I79_008601, Elongation factor 1-beta, Cricetulus griseus

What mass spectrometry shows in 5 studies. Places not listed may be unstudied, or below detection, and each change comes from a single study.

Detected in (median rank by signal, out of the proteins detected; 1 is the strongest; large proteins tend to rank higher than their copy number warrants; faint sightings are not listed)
CHO-K1GS cells: #490 of 4700 (1 study)
CHO-K1 cells: #840 of 4400 (3 studies, 58 to 980)

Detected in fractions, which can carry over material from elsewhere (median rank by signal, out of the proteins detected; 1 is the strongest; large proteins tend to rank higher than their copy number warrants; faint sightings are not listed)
CHO cells, subcellular fractions pooled: #320 of 4600 (1 study)
CHO cells, culture medium: #250 of 1400 (1 study)